**Scaf1 – Splicing factor, arginine/serine-rich 19, Rattus norvegicus**

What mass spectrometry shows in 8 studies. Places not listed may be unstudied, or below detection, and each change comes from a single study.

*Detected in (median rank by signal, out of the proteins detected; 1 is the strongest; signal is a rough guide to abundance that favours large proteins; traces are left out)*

- atrial cardiomyocytes — #2100 of 4400 (1 study)
- INS-1E cells — #3500 of 10000 (1 study)
- INS-1 832/13 cells — #2300 of 3200 (1 study)
- frontal cortex — #4000 of 6700 (1 study)
- heart primordium — #4200 of 7200 (1 study)
- primitive heart tube — #4200 of 7100 (1 study)
- bone marrow mesenchymal stromal cells — #4700 of 7300 (1 study)
- neurointermediate lobe of pituitary — #4600 of 7000 (1 study)

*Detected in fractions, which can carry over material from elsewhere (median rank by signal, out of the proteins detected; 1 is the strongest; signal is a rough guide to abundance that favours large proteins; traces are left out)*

- INS-1E cells, nucleus — #460 of 9300 (1 study)

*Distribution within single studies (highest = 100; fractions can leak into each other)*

- fractions of INS-1E cells: nucleus 100, whole 4, membranes 2, cytoplasm 1

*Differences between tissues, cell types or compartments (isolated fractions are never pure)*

- cytoplasm vs total lysate [Rattus norvegicus INS-1E cells]: 10x lower (n=3)
- membrane fraction vs total lysate [Rattus norvegicus INS-1E cells]: 2.1x lower (n=3)
- nucleus vs total lysate [Rattus norvegicus INS-1E cells]: 21x higher (n=3)

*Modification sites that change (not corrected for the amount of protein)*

- S693 and/or S697 phosphorylation (Q63624): hyperosmotic stress vs untreated [differentiated rat L6 myotubes]: 2.3x lower (n=3)
- S823 phosphorylation (Q63624): hyperosmotic stress vs untreated [differentiated rat L6 myotubes]: 1.6x lower (n=3)